**LPC 22:6**

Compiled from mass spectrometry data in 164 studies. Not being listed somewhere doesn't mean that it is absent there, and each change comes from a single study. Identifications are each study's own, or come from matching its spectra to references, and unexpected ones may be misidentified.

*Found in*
blood plasma (Homo sapiens): 28 studies
liver (Mus musculus): 16 studies
blood plasma (Mus musculus): 14 studies
blood serum (Homo sapiens): 9 studies
blood serum (Mus musculus): 6 studies
heart (Mus musculus): 5 studies
brain (Mus musculus): 4 studies
kidney (Mus musculus): 4 studies
cerebral cortex (Mus musculus): 4 studies
blood plasma (Rattus norvegicus): 4 studies
skeletal muscle (Mus musculus): 3 studies
retina (Mus musculus): 3 studies
sciatic nerve (Mus musculus): 3 studies
lung (Mus musculus): 3 studies
breast cancer cell lines (Homo sapiens): 2 studies
kidney cancer cell lines (Homo sapiens): 2 studies
liver cancer cell lines (Homo sapiens): 2 studies
prostate cancer cell lines (Homo sapiens): 2 studies
stomach cancer cell lines (Homo sapiens): 2 studies
thyroid cancer cells (Homo sapiens): 2 studies
urinary tract cancer cells (Homo sapiens): 2 studies
HEK293 cells (Homo sapiens): 2 studies
umbilical cord blood plasma (Homo sapiens): 2 studies
left ventricle (Homo sapiens): 2 studies
ear skin (Mus musculus): 2 studies
feces (Mus musculus): 2 studies
basal ganglia (Mus musculus): 2 studies
cerebellum (Mus musculus): 2 studies
hippocampus (Mus musculus): 2 studies
hypothalamus (Mus musculus): 2 studies
medulla (Mus musculus): 2 studies
midbrain (Mus musculus): 2 studies
olfactory bulb (Mus musculus): 2 studies
pons (Mus musculus): 2 studies
thalamus (Mus musculus): 2 studies
lung airways (Mus musculus): 2 studies
spinal cord (Mus musculus): 2 studies
CD8+ T cells (Mus musculus): 2 studies
cerebrum (Mus musculus): 2 studies
colon (Rattus norvegicus): 2 studies
follicular fluid (Bos taurus): 1 study
duodenum (Canis lupus familiaris): 1 study
ileum (Canis lupus familiaris): 1 study
blood plasma (Canis lupus familiaris): 1 study
blood serum (Canis lupus familiaris): 1 study
skeletal muscle (Danio rerio): 1 study
whole body (Haemonchus contortus): 1 study
autonomic ganglia cancer cell lines (Homo sapiens): 1 study
biliary tract cancer cell lines (Homo sapiens): 1 study
bone cancer cell lines (Homo sapiens): 1 study
central nervous system cancer cell lines (Homo sapiens): 1 study
endometrium cancer cell lines (Homo sapiens): 1 study
haematopoietic and lymphoid cancer cell lines (Homo sapiens): 1 study
large intestine cancer cell lines (Homo sapiens): 1 study
lung cancer cell lines (Homo sapiens): 1 study
esophagus cancer cell lines (Homo sapiens): 1 study
ovary cancer cell lines (Homo sapiens): 1 study
pancreas cancer cell lines (Homo sapiens): 1 study
pleura cancer cell lines (Homo sapiens): 1 study
salivary gland cancer cell lines (Homo sapiens): 1 study
skin cancer cell lines (Homo sapiens): 1 study
soft tissue cancer cell lines (Homo sapiens): 1 study
upper aerodigestive tract cancer cell lines (Homo sapiens): 1 study
dried blood spots (Homo sapiens): 1 study
Huh7 cells (Homo sapiens): 1 study
skeletal muscle (Homo sapiens): 1 study
muscle (Homo sapiens): 1 study
Ewing sarcoma cell lines (Homo sapiens): 1 study
T-cell lymphoma cell lines (Homo sapiens): 1 study
bile duct cancer cell lines (Homo sapiens): 1 study
chondrosarcoma cell lines (Homo sapiens): 1 study
colorectal cancer cell lines (Homo sapiens): 1 study
endometrial cancer cell lines (Homo sapiens): 1 study
esophageal cancer cell lines (Homo sapiens): 1 study
glioma cells (Homo sapiens): 1 study
NSCLC cell lines (Homo sapiens): 1 study
small cell lung cancer cells (Homo sapiens): 1 study
Burkitt lymphoma cell lines (Homo sapiens): 1 study
Hodgkin lymphoma cell lines (Homo sapiens): 1 study
medulloblastoma cell lines (Homo sapiens): 1 study
melanoma cell lines (Homo sapiens): 1 study
mesothelioma cell lines (Homo sapiens): 1 study
neuroblastoma cell lines (Homo sapiens): 1 study
osteosarcoma cell lines (Homo sapiens): 1 study
ovarian cancer cell lines (Homo sapiens): 1 study
pancreatic cancer cell lines (Homo sapiens): 1 study
soft tissue sarcoma cells (Homo sapiens): 1 study
upper aerodigestive cancer cells (Homo sapiens): 1 study
K562 cells (Homo sapiens): 1 study
iPSC-derived cardiomyocytes (Homo sapiens): 1 study
breast milk (Homo sapiens): 1 study
subcutaneous adipose tissue (Homo sapiens): 1 study
visceral adipose tissue (Homo sapiens): 1 study
jejunum lumen (Homo sapiens): 1 study
liver (Homo sapiens): 1 study
esophagus (Homo sapiens): 1 study
cord blood plasma (Homo sapiens): 1 study
brain organoids (Homo sapiens): 1 study
adipose stem cells (Homo sapiens): 1 study
superior frontal grey matter (Homo sapiens): 1 study
superior frontal white matter (Homo sapiens): 1 study
superior parietal grey matter (Homo sapiens): 1 study
superior parietal white matter (Homo sapiens): 1 study
thyroid (Homo sapiens): 1 study
hippocampus (Homo sapiens): 1 study
aortic valve (Homo sapiens): 1 study
U2OS cells (Homo sapiens): 1 study
MCF-7 cells (Homo sapiens): 1 study
MIA PaCa-2 cells (Homo sapiens): 1 study
frontal cortex (Homo sapiens): 1 study
blood (Homo sapiens): 1 study
temporal cortex (Brodmann area 38) (Homo sapiens): 1 study
dorsolateral prefrontal cortex (Homo sapiens): 1 study
HT-1080 cells (Homo sapiens): 1 study
glioblastoma stem cells (Homo sapiens): 1 study
liver (Macaca fascicularis): 1 study
hepatic portal vein serum (Macaca fascicularis): 1 study
juvenile whole animal (Metacarcinus magister): 1 study
whole animal (Metacarcinus magister): 1 study
C2C12 cells (Mus musculus): 1 study
adrenal gland (Mus musculus): 1 study
brown adipose tissue (Mus musculus): 1 study
eye (Mus musculus): 1 study
small intestine (Mus musculus): 1 study
testis (Mus musculus): 1 study
white adipose tissue (Mus musculus): 1 study
proximal small intestine (Mus musculus): 1 study
distal small intestine (Mus musculus): 1 study
gastric antrum (Mus musculus): 1 study
gastric corpus (Mus musculus): 1 study
dorsal root ganglion (Mus musculus): 1 study
macrophages (Mus musculus): 1 study
epididymal adipose tissue (Mus musculus): 1 study
cecum (Mus musculus): 1 study
cecum (Mus musculus with Bacteroides thetaiotaomicron): 1 study
blood (Mus musculus): 1 study
cecal contents (Mus musculus): 1 study
cecal contents (Mus musculus with Eggerthella lenta): 1 study
large intestine contents (Mus musculus): 1 study
large intestine contents (Mus musculus with Eggerthella lenta): 1 study
small intestine contents (Mus musculus): 1 study
small intestine contents (Mus musculus with Eggerthella lenta): 1 study
blood serum (Mus musculus with Toxoplasma gondii): 1 study
lung (Mus musculus with Mycobacterium tuberculosis): 1 study
adipose tissue (Mus musculus): 1 study
inguinal adipose tissue (Mus musculus): 1 study
perigonadal adipose tissue (Mus musculus): 1 study
KPC cells (Mus musculus): 1 study
bone marrow myeloid cells (Mus musculus): 1 study
heart ventricle (Mus musculus): 1 study
liver tumor (Mus musculus): 1 study
retinal pigment epithelium (Mus musculus): 1 study
mPDAC1 cells (Mus musculus): 1 study
pancreatic cancer cells (Mus musculus): 1 study
CD4+ T cells (Mus musculus): 1 study
bone marrow-derived macrophages (Mus musculus): 1 study
cortex (Mus musculus): 1 study
cultured cells (Mycoplasma mycoides): 1 study
white adipose tissue (Myotis lucifugus): 1 study
gill (Palaemon serratus): 1 study
hepatopancreas (Palaemon serratus): 1 study
gonad (Palaemon serratus): 1 study
brain (Rattus norvegicus): 1 study
supraspinatus muscle (Rattus norvegicus): 1 study
distal colon (Rattus norvegicus): 1 study
intestinal neoplasm (Rattus norvegicus): 1 study
blood serum (Rattus norvegicus): 1 study
hippocampus (Rattus norvegicus): 1 study
cortex (Rattus norvegicus): 1 study
hypothalamus (Rattus norvegicus): 1 study
gastrocnemius muscle (Rattus norvegicus): 1 study
skeletal muscle (vastus lateralis) (Rattus norvegicus): 1 study
heart (Rattus norvegicus): 1 study
kidney (Rattus norvegicus): 1 study
adrenal gland (Rattus norvegicus): 1 study
spleen (Rattus norvegicus): 1 study
ovary (Rattus norvegicus): 1 study
lung (Rattus norvegicus): 1 study
small intestine (Rattus norvegicus): 1 study
liver (Rattus norvegicus): 1 study
brown adipose tissue (Rattus norvegicus): 1 study
vena cava (Rattus norvegicus): 1 study
optic chiasm (Xenopus laevis): 1 study
optic tectum (Xenopus laevis): 1 study

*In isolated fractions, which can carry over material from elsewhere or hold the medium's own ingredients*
HT-29 cells, culture medium (Homo sapiens): 1 study
Caco-2 cells, culture medium (Homo sapiens): 1 study
skeletal muscle, mitochondria (Homo sapiens): 1 study
culture medium (Homo sapiens): 1 study
gastric corpus, isolated glands (Mus musculus): 1 study
heart, mitochondria (Mus musculus): 1 study
culture medium (Mus musculus): 1 study
skeletal muscle, mitochondria (Mus musculus): 1 study
kidney cortex, mitochondria (Rattus norvegicus): 1 study

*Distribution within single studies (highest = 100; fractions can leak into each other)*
Mus musculus: cerebellum 100, olfactory bulb 71, thalamus 35, pons 35, down to hypothalamus 21

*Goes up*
adipose tissue of wild-caught male Mozambique tilapia from Loskop Dam; pansteatitis vs healthy, in males: 5-fold (n=9)
tricuspid aortic valve tissue from female patients with fibro-calcific aortic valve disease; fibrotic vs mildly diseased section: 4.7-fold (n=6)
tricuspid aortic valve tissue from female patients with fibro-calcific aortic valve disease; calcific vs mildly diseased section: 6.5-fold (n=6)
tricuspid aortic valve tissue from male patients with fibro-calcific aortic valve disease; calcific vs mildly diseased section: 2.7-fold (n=8)
bicuspid aortic valve tissue from male patients with fibro-calcific aortic valve disease; calcific vs mildly diseased section: 9.7-fold (n=4)
blood plasma of fasted adult Beagle dogs in the prednisolone study; prednisolone (3 days) vs before treatment: 2.1-fold (n=8)
bone marrow-derived macrophages from mice; hippuric acid pre-treatment vs none, both stimulated with LPS plus IFNγ: 2.6-fold (n=4)
human iPSC-derived brain organoids; PTEN, TP53, CDKN2A and CDKN2B knockout vs wild type, both 1 month old: 3.5-fold (n=5)
activated splenic naive CD8+ T cells from male C57BL/6J mice, cultured with anti-CD3, anti-CD28 and IL-2 for 24 h; G6pd knockout vs G6pd control: 5.1-fold (n=3)
cecal contents of C57BL/6J mice; vancomycin vs placebo, both on high-fat diet: 18-fold (n=4)
culture medium (glucose-free DMEM with 10 mM fructose and 10% dialyzed FBS) conditioned by primary hepatocytes from C57BL/6 mice vs fresh culture medium (glucose-free DMEM with 10 mM fructose and 10% dialyzed FBS) with no cells; hepatocyte-conditioned medium vs fresh medium: 11-fold (n=3)
distal colon of rats; fish oil vs no fish oil, without tumor: 1.9-fold (n=3)
dorsal root ganglia of male C57BL/6 mice; diet reversal to 10% fat vs continued high-fat diet, at 24 weeks: 1.6-fold (n=10)
ear skin of mice at 10 weeks of age; Spade vs wild type at 10 weeks: 3.4-fold (n=3)
ear skin of mice at 8 weeks of age; Spade vs wild type at 8 weeks: 1.6-fold (n=4)
feces of female C57BL/6J mice bearing subcutaneous tumors; grain-based chow vs low-fiber purified diet, both with anti-PD-1: 23-fold (n=6)
feces of female C57BL/6J mice bearing subcutaneous tumors; high-cellulose purified diet vs low-fiber purified diet, both with anti-PD-1: 8.9-fold (n=6)
feces of female C57BL/6J mice bearing subcutaneous tumors; high-cellulose purified diet with 8% inulin vs low-fiber purified diet, both with anti-PD-1: 5.5-fold (n=6)
gonads of adult male Palaemon serratus prawns vs gonads of adult female Palaemon serratus prawns; male vs female gonads: 76-fold (n=10)
lung of adult female BALB/c mice; 4 weeks after Mycobacterium tuberculosis infection vs uninfected: 1.5-fold (n=6)

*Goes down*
atria of approximately 20-week-old female FVB/N mice; dnPI3K transgene (homozygous) vs non-transgenic, females: 2.2-fold (n=10)
atria of approximately 20-week-old male FVB/N mice; dnPI3K transgene (homozygous) vs non-transgenic, males: 1.7-fold (n=7)
plasma of 36-week-old non-obese diabetic (NOD) mice; diabetic (type 1 diabetes) vs non-diabetic: 2-fold (n=30)
blood plasma of mice; db/db diabetic vs db/m control: 1.9-fold (n=5)
maternal blood plasma from pregnant women; delivery vs first trimester: 2-fold (n=56)
plasma of pregnant women; delivery vs first trimester: 1.7-fold (n=44)
blood plasma of adult intensive care unit patients; septic shock with gram-negative bloodstream infection vs ICU controls: 2-fold (n=21)
blood plasma of rats fed a low-fat control diet; after meal vs before meal, control low-fat diet: 1.5-fold (n=10)
blood plasma of rats fed a high-fat diet; after meal vs before meal, high-fat diet: 1.5-fold (n=10)
blood plasma of Ldlr-/- mice fed a high-fat diet enriched in trans unsaturated fatty acids vs blood plasma of Ldlr-/- mice fed a high-fat diet enriched in cis unsaturated fatty acids; trans vs cis unsaturated high-fat diet: 5.1-fold (n=10)
human blood plasma; pancreatic cancer vs healthy: 2.9-fold (n=104)
serum from older men; diabetes vs non-diabetic controls: 2.1-fold (n=5)
bone marrow-derived macrophages from mice; LPS plus IFNγ vs untreated: 9.4-fold (n=4)
brown adipose tissue of 8-10 week old male C57BL/6J mice; Fads2 knockout vs wild type: 2.8-fold (n=3)
in vitro differentiated CD4+ T cells from wild-type C57BL/6 mice; Th17 conditions vs no added cytokines, wild type: 2.3-fold (n=3)
complete vascular smooth muscle cell growth medium vs complete vascular smooth muscle cell growth medium, not exposed to cells; medium conditioned 24 h by pulmonary artery smooth muscle cells vs fresh growth medium: quantified only in fresh medium (n=3)
culture medium (glucose-free DMEM with 10 mM fructose and 10% dialyzed FBS) conditioned by CaSki cells vs culture medium (glucose-free DMEM with 10 mM fructose and 10% dialyzed FBS) conditioned by primary hepatocytes from C57BL/6 mice; CaSki-conditioned medium vs hepatocyte-conditioned medium: quantified only in hepatocyte medium (n=4)
dorsal root ganglia of male C57BL/6 mice; high-fat diet vs control diet, at 16 weeks: 1.8-fold (n=10)
dried blood spots from older men; diabetes vs non-diabetic controls: 2-fold (n=5)
hearts of adult male C57BL/6J mice; transverse aortic constriction vs sham, in Pla2g6 wild-type mice: 1.9-fold (n=4)
hearts of seven-month-old male mice on a high-fat diet, fasted 24 h; VLCAD knockout vs wild type, both on high-fat diet and fasted: 2.4-fold (n=10)
left ventricle heart tissue of mice; infarct region 3 days after ischemia/reperfusion vs sham control: 2.1-fold (n=6)
left ventricle heart tissue of mice; border region 3 days after ischemia/reperfusion vs sham control: 2-fold (n=6)
ventricles of 26-week-old female mice; dilated cardiomyopathy vs non-transgenic, both on standard chow: 1.6-fold (n=8)
ventricles of 26-week-old male mice; dilated cardiomyopathy vs non-transgenic, both on standard chow: 1.8-fold (n=7)
kidney of 8-10 week old male C57BL/6J mice; Fads2 knockout vs wild type: 1.7-fold (n=3)
liver of 8-10 week old male C57BL/6J mice; Fads2 knockout vs wild type: 1.8-fold (n=3)
liver of Ldlr-/- mice; trans-fatty-acid vs cis-fatty-acid high-fat diet: 2.2-fold (n=10)
lungs of 10-week-old female WT C57BL/6J mice; ozone (2 ppm, 3 h) vs room air in WT mice: 2.6-fold (n=8)
KrasG12D; Trp53-null mouse pancreatic ductal adenocarcinoma cells (mPDAC1) cultured in RPMI-1640; lipid-depleted vs lipid-replete serum, in RPMI: 2.2-fold (n=3)
retina of mice; db/db diabetic vs db/m control: 2.2-fold (n=10)
retinal pigment epithelium of adult Pnpla6 flox/flox CreER mice; Pnpla6 knockout vs control: 2-fold (n=4)

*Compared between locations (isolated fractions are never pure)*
brain regions of 92-week-old wild-type C57BL/6N mice; cerebellum vs cerebral cortex: 2.1-fold higher (n=16)
Homo sapiens; cord blood vs first trimester maternal plasma: 2.9-fold higher (n=44)
Mus musculus; gastric corpus vs gastric antrum: 3.3-fold higher (n=6)
brain regions of 92-week-old wild-type C57BL/6N mice; olfactory bulb vs cerebral cortex: 1.9-fold higher (n=15)